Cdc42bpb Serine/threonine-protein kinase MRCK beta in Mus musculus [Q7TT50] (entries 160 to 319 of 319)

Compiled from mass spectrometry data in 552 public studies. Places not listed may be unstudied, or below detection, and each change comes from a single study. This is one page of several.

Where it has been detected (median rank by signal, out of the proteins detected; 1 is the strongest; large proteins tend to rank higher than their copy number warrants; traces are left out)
NCU10K cells — no. 1900 of 3600 (1 study)
jejunum — no. 2300 of 5400 (3 studies, 1700 to 2400)
large intestine — no. 2700 of 7300 (1 study)
blastocyst — no. 2100 of 4400 (3 studies, 2000 to 2500)
gonadal white adipocytes — no. 2800 of 7600 (1 study)
cortical cultures (Mus musculus with Human alphaherpesvirus 1) — no. 2000 of 4100 (1 study)
superior mesenteric artery — no. 1600 of 2400 (1 study)
brainstem — no. 2300 of 5000 (2 studies, 2000 to 2600)
embryo — no. 2400 of 5400 (2 studies, 2100 to 2600)
pancreatic islets — no. 2700 of 7200 (4 studies, 2000 to 3600)
lymph node fibroblastic reticular cells — no. 1700 of 2800 (1 study)
hepatoma cells — no. 3000 of 8600 (1 study)
calvarial osteoblasts — no. 2300 of 4800 (1 study)
2-cell embryo — no. 1600 of 2200 (1 study)
ventral tegmental area — no. 1900 of 3200 (1 study)
spinal cord stem cell cultures — no. 2300 of 4900 (1 study)
right ventricle — no. 2400 of 4900 (3 studies, 1800 to 3200)
granulosa cells — no. 1900 of 3200 (1 study)
microglia — no. 2700 of 6300 (7 studies, 1800 to 3900)
intestinal epithelial cells — no. 2900 of 7300 (1 study)
inhibitory forebrain neurons — no. 2100 of 3800 (1 study)
1-cell embryo — no. 1700 of 2500 (1 study)
embryonic cerebral cortex — no. 2700 of 6200 (2 studies, 2600 to 2900)
MPC3 cells — no. 1800 of 2500 (1 study)
sciatic nerve — no. 2900 of 6700 (4 studies, 2100 to 3100)
AML12 cells — no. 2200 of 4100 (3 studies, 1400 to 3400)
spinal cord — no. 2600 of 5300 (2 studies, 2200 to 2900)
preosteoclasts — no. 2700 of 5600 (1 study)
bone marrow — no. 3200 of 7600 (2 studies, 2800 to 3600)
astrocytes — no. 3000 of 6800 (2 studies, 1900 to 4200)
kidney tubules — no. 3000 of 6600 (1 study)
gonadal adipose tissue — no. 3000 of 6400 (1 study)
intestinal organoids — no. 2700 of 5300 (2 studies, 2500 to 3000)
circle of Willis — no. 2400 of 4000 (1 study)
BV-2 cells — no. 3000 of 6200 (3 studies, 1400 to 3400)
Neuro-2a cells — no. 3200 of 7200 (2 studies, 2400 to 4100)
fetal liver HSPCs — no. 2300 of 3800 (1 study)
dorsal root ganglion — no. 3400 of 7900 (3 studies, 840 to 3400)
macrophages — no. 2800 of 5500 (2 studies, 2700 to 3000)
splenic red pulp macrophages — no. 3100 of 6400 (1 study)
left ventricle — no. 2700 of 4900 (4 studies, 1800 to 3300)
sperm — no. 2500 of 4200 (1 study)
Th17 cells — no. 3100 of 6000 (1 study)
adipose tissue — no. 3200 of 6500 (1 study)
paw skin — no. 3300 of 6900 (2 studies, 3100 to 3500)
oocytes — no. 2400 of 3700 (3 studies, 720 to 3000)
immortalized bone marrow-derived macrophages — no. 2700 of 4400 (3 studies, 880 to 3900)
MEF cells — no. 2900 of 5100 (1 study)
primary hepatocytes — no. 2800 of 4900 (2 studies, 2500 to 3200)
peritoneal macrophages — no. 3400 of 6800 (1 study)
J774A.1 cells — no. 3200 of 5900 (1 study)
peritoneal mast cells — no. 2900 of 4700 (1 study)
embryonic stem cells — no. 3100 of 5300 (19 studies, middle half 2400 to 3300)
RAW264.7 cells — no. 3100 of 5500 (2 studies, 3000 to 3300)
pluripotent stem cells — no. 3500 of 7000 (1 study)
gastruloids — no. 3000 of 5000 (1 study)
peritoneal exudate cells — no. 3000 of 4700 (1 study)
neuroblastoma tumor — no. 3900 of 8200 (2 studies, 3400 to 4400)
Pfa1 cells — no. 2800 of 4100 (1 study)
subcutaneous white adipose tissue — no. 3400 of 6100 (3 studies, 3100 to 3700)
C2C12 myotubes — no. 3200 of 5300 (2 studies, 2400 to 4100)
spermatocytes — no. 3700 of 7000 (1 study)
primary myoblasts — no. 3500 of 6000 (1 study)
blood myeloid cells — no. 3800 of 6000 (1 study)
hippocampal graft (Homo sapiens with Mus musculus) — no. 4500 of 7600 (1 study)
thymus — no. 4600 of 7900 (2 studies, 3800 to 5400)
mast cells — no. 4500 of 6600 (1 study)
mammary xenograft tumor (Homo sapiens with Mus musculus) — no. 5700 of 8300 (1 study)

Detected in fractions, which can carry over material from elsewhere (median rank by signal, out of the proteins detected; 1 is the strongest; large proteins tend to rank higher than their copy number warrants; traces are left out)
dermal microvascular endothelial cells, extracellular vesicles — no. 180 of 3300 (1 study)
cerebral cortex, synaptoneurosomes — no. 310 of 8600 (1 study)
brain, membranes — no. 270 of 4300 (2 studies, 250 to 290)
tail tendon, soluble fraction — no. 210 of 2600 (1 study)
brain, myelin — no. 160 of 1300 (2 studies, 150 to 180)
liver, extracellular matrix — no. 380 of 2800 (1 study)
heart left ventricle, soluble fraction — no. 580 of 5500 (1 study)
cerebral cortex, synaptosomes — no. 740 of 6400 (2 studies, 540 to 930)
MC3T3-E1 cells, matrix vesicles — no. 410 of 1600 (1 study)
liver, post-nuclear supernatant — no. 680 of 3800 (1 study)
brain, extracellular vesicles — no. 760 of 3700 (1 study)
small intestinal epithelial cells, cytosol — no. 880 of 4900 (1 study)
MH-S cells, extracellular vesicles — no. 910 of 4300 (1 study)
cerebral cortex, cytosol — no. 1300 of 8200 (1 study)
frontal cortex, synaptosomes — no. 820 of 3000 (1 study)
hippocampus, cytosol — no. 1300 of 7800 (1 study)
brain, synaptoneurosomes — no. 990 of 4300 (1 study)
cortical neuron neurites, neurites — no. 1100 of 4500 (1 study)
hippocampus, synaptosomes — no. 1100 of 5000 (3 studies, 600 to 1500)
pancreas, soluble fraction — no. 1100 of 4000 (1 study)
liver, cytoplasm — no. 1400 of 6600 (1 study)
brain endothelial cells, extracellular vesicles — no. 1300 of 4900 (1 study)
heart, membranes — no. 1300 of 4900 (1 study)
small intestinal epithelial cells, membranes — no. 1600 of 6400 (1 study)
cortical neuron soma, soma — no. 1500 of 5800 (1 study)
striatum, synaptosomes — no. 1900 of 7800 (1 study)
bone marrow, cytoplasm — no. 1900 of 7300 (1 study)
lung, nuclear extract — no. 2100 of 7400 (1 study)

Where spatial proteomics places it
actin cytoskeleton — E14TG2a cells

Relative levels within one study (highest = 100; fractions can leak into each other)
glomerular endothelial cells 100, mesangial cells 87, podocytes 40
lung 100, stomach 77, brain 75, small intestine 63, down to bone marrow 34
fractions of 4T1 cells: small extracellular vesicles 100, large extracellular vesicles 45, blebbisomes 28, 2800 g pellet 25, down to motile vesicles 18

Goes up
Compound 27 Elovl1 inhibitor (5 days) vs vehicle, in cytoplasmic fraction of bone marrow cells from INR leukemic mice co-cultured with bone marrow endothelial cells: 1.8× (n=3)
Compound 27 Elovl1 inhibitor (7 days) vs vehicle, in membrane fraction of bone marrow cells from INR leukemic mice co-cultured with bone marrow endothelial cells: 1.9× (n=3)
Ctu1 knockout vs control, both with 50 nM rapamycin, in mouse EPP2 pancreatic cancer cells with doxycycline-induced Cas9: 1.7× (n=5)
Elp3 knockout vs control, both with 50 nM rapamycin, in mouse EPP2 pancreatic cancer cells with doxycycline-induced Cas9: 1.8× (n=5)
differentiated enterocyte-like state (Wnt inhibition with IWP-2) vs crypt-like state (Wnt stimulation with CHIR99021), in mini-gut organoids grown from mouse Lgr5+ intestinal stem cells in Matrigel: 1.8× (n=3)
differentiated (Wnt inhibition, IWP-2) vs crypt-like (Wnt stimulation, CHIR99021), in mini-gut organoids grown in Matrigel from mouse Lgr5+ intestinal stem cells: 1.8× (n=3)
chronic hypoxia vs standard chow diet (normoxia), in right ventricle of adult mice: 1.6× (n=4)
old vs young, in back skin of mice: 1.3× (n=4)

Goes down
Myc knockout vs control, in splenic follicular B cells from mice, sorted and activated in culture with anti-IgM and IL-4 for 24 h: quantified only in Control (n=3)
DSS colitis day 80 vs healthy, in decellularized extracellular matrix of colon from mice: 1.9× (n=5)
wild-type C. rodentium-attached cells (6 dpi) vs uninfected, in EpCAM+ colonic epithelial cells sorted from distal colon of C57BL/6 mice: 1.5× (n=3)
CRM12 C. rodentium-attached cells (6 dpi) vs uninfected, in EpCAM+ colonic epithelial cells sorted from distal colon of C57BL/6 mice: 1.4× (n=3)
CYLD-deficient vs wild-type, day 4 of reprogramming, in mouse embryonic fibroblasts and early iPSC colonies during reprogramming with Yamanaka factors: 1.5× (n=3)
4 weeks high-fat diet then 4 weeks chow vs 8 weeks regular chow, in epididymal visceral white adipose tissue of mice: 1.8× (n=5)
DEN-induced tumor vs saline-treated liver, in mitochondria isolated from liver of adult C3H/HeJ mice: 3.2× (n=8)
DEN-induced tumor vs nontumor tissue of DEN-treated mice, in mitochondria isolated from liver of adult C3H/HeJ mice: 1.8× (n=9)
IMT vs vehicle, both on a chow diet, in ultrapure mitochondria isolated from liver of adult male C57BL/6N mice on a chow diet: 1.8× (n=3)
liver-specific Lonp1 knockout vs wild type, in liver of mice: 1.6× (n=3)
APP NL-G-F knock-in vs wild type, 12 months old, in CD11b-positive microglia isolated from cerebrum of mice: 1.5× (n=3)
IFN-γ activation vs resting, in phagosomes isolated from RAW264.7 mouse macrophages: 2× (n=3)
zygotene vs leptotene spermatocytes, in sorted male germ cells from mouse testis: 2.2× (n=3)
early diplotene vs late pachytene spermatocytes, in sorted male germ cells from mouse testis: 2.2× (n=3)

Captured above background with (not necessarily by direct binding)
anti-EZH2 pull-down vs IgG control, in immunoprecipitates from the cytoplasmic fraction of mouse B16 melanoma cells: quantified only in EZH2 IP (n=3)
KLF5 antibody pull-down vs IgG control, in anti-KLF5 and control IgG immunoprecipitations from mouse E14 embryonic stem cells: 31× (n=3)
anti-SPOCD1 IP from K464A mutant testes vs control rabbit serum IP, in immunoprecipitates from E16.5 foetal testes of mice: quantified only in SPOCD1 IP K464A (n=3)
wild-type Cplx4 peptide pull-down vs SNARE-binding-deficient mutant Cplx4 peptide pull-down, in Cplx4 peptide affinity purifications from detergent extracts of adult mouse retina: 5.4× (n=6, technical repeats)
KLF5 antibody pull-down vs IgG control, in anti-KLF5 and control IgG immunoprecipitations from mouse trophoblast stem cells: 42× (n=3)

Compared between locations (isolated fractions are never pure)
MoVes vs small EVs, in extracellular vesicles from mouse 4T1 breast cancer cells: 4.6× lower (n=3)
MoVes vs large EVs, in extracellular vesicles from mouse 4T1 breast cancer cells: 2.6× lower (n=3)
GFP-positive interneurons vs GFP-negative cells, both sham, in Mus musculus: 3.5× higher (n=6)
BFP-positive vs reporter-negative cells, in FACS-sorted cells from mouse embryonic stem cell-derived gastruloids: 1.9× lower (n=3)
kidney vs liver, ZT4, in Mus musculus nuclear extract: 1.5× lower (n=3)
kidney vs liver, ZT7, in Mus musculus nuclear extract: 1.7× lower (n=3)
podocytes vs endothelial cells, in Mus musculus: 2.5× lower (n=5)

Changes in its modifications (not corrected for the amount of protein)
S1007 phosphorylation (Q7TT50): dexamethasone vs untreated, both insulin-stimulated, in mouse 3T3-L1 adipocytes differentiated in culture: 1.9× lower (n=4)
S1007 phosphorylation (Q7TT50): dexamethasone vs untreated, both unstimulated, in mouse 3T3-L1 adipocytes differentiated in culture: 2.2× lower (n=4)
S1661 phosphorylation (Q7TT50): 32 °C vs 37 °C, both in 350 mOsm/l medium, in quiescent primary lung fibroblasts from mice, grown to confluence in culture: 1.4× lower (n=2)
S1675 phosphorylation (Q7TT50): dexamethasone vs untreated, both unstimulated, in mouse 3T3-L1 adipocytes differentiated in culture: 1.7× lower (n=4)
S1688 phosphorylation (Q7TT50): insulin stimulation vs no insulin, both untreated, in 3T3-L1 adipocytes differentiated in culture from fibroblasts: 3.6× lower (n=4)
S1688 phosphorylation (Q7TT50): LY2090314 (100 nM, 20 min) vs DMSO, in mouse 3T3-L1 adipocytes differentiated in culture: quantified only in DMSO control (n=4)
S1688 phosphorylation (Q7TT50): insulin (100 nM, 10 min) vs no insulin, in control cells, in mouse 3T3-L1 adipocytes differentiated in culture: 6.1× lower (n=6)
S1688 phosphorylation (Q7TT50): insulin (100 nM, 10 min) vs no insulin, in TNF-treated cells, in mouse 3T3-L1 adipocytes differentiated in culture: 4.8× lower (n=4)
S1688 phosphorylation (Q7TT50): insulin (100 nM, 10 min) vs no insulin, in MPQ-treated cells, in mouse 3T3-L1 adipocytes differentiated in culture: 6.4× lower (n=4); this study has 2 more such comparisons
S1688 phosphorylation (Q7TT50): 4OHT induction of cRAF-ErT2 (2 h) vs non-induced, both with DMSO, in Erk1-knockout, Erk2-null mouse embryonic stem cells expressing analogue-sensitive Erk2 Q103A and inducible cRAF-ErT2: 1.6× higher (n=3)
S1692 phosphorylation (Q7TT50): TNF vs untreated, both unstimulated, in mouse 3T3-L1 adipocytes differentiated in culture: 2.4× lower (n=4)
S1692 phosphorylation (Q7TT50): 32 °C vs 37 °C, both in 350 mOsm/l medium, in quiescent primary lung fibroblasts from mice, grown to confluence in culture: 1.9× higher (n=2)
S1695 phosphorylation (Q7TT50): insulin stimulation vs no insulin, both untreated, in 3T3-L1 adipocytes differentiated in culture from fibroblasts: 6.5× higher (n=4)
S1695 phosphorylation (Q7TT50): LY2090314 (100 nM, 20 min) vs DMSO, in mouse 3T3-L1 adipocytes differentiated in culture: 4.7× lower (n=4)
S1695 phosphorylation (Q7TT50): 4OHT induction of cRAF-ErT2 (2 h) vs non-induced, both with DMSO, in Erk1-knockout, Erk2-null mouse embryonic stem cells expressing analogue-sensitive Erk2 Q103A and inducible cRAF-ErT2: 2.4× higher (n=3)
S1695 phosphorylation (Q7TT50): 1-NM-PP1 vs DMSO pretreatment, both with 4OHT induction, in Erk1-knockout, Erk2-null mouse embryonic stem cells expressing analogue-sensitive Erk2 Q103A and inducible cRAF-ErT2: 2× lower (n=3)
S1695 phosphorylation (Q7TT50): p38a deletion (4-hydroxytamoxifen) vs ethanol vehicle, in mouse mammary tumour cells with a conditional p38a (Mapk14) allele, SILAC-labelled cultures, phosphopeptide-enriched: 1.6× higher (n=7)
S1695 phosphorylation (Q7TT50): Fgfr2 lacking exon 18 vs full-length Fgfr2, in mouse NMuMG mammary epithelial cells stably expressing the indicated construct: quantified only in Fgfr2-dE18 (n=4)
S1695 phosphorylation (Q7TT50): Fgfr2 lacking exon 18 fused to Bicc1 vs full-length Fgfr2 fused to Bicc1, in mouse NMuMG mammary epithelial cells stably expressing the indicated construct: 1.9× higher (n=3)
S481 phosphorylation (Q7TT50): TrkC D240A;D242A knock-in vs wild type, in cortex of 4-6 week-old mice: 1.6× lower (n=4)
S481 phosphorylation (Q7TT50): high KCl (56 mM, 5 min) vs low KCl (5.6 mM, 5 min), in cultured hippocampal neurons from mouse embryos (DIV21): 1.8× higher (n=4)
S652 phosphorylation (Q7TT50): 32 °C vs 37 °C, both in 350 mOsm/l medium, in quiescent primary lung fibroblasts from mice, grown to confluence in culture: 1.7× lower (n=2)
S970 phosphorylation (Q7TT50): pilocarpine-induced status epilepticus vs mock treatment, both 4 h after, diazepam given to both, in hippocampus of adult male C57BL/6N mice: 1.8× higher (n=4)
T1680 phosphorylation (Q7TT50): insulin stimulation vs no insulin, both untreated, in 3T3-L1 adipocytes differentiated in culture from fibroblasts: 1.5× higher (n=4)
Y1640 phosphotyrosine (Q7TT50): Fgfr2 lacking exon 18 vs full-length Fgfr2, in mouse NMuMG mammary epithelial cells stably expressing the indicated construct: 3× higher (n=3)
Y954 phosphotyrosine (Q7TT50): Fgfr2 lacking exon 18 vs full-length Fgfr2, in mouse NMuMG mammary epithelial cells stably expressing the indicated construct: 2.1× higher (n=3)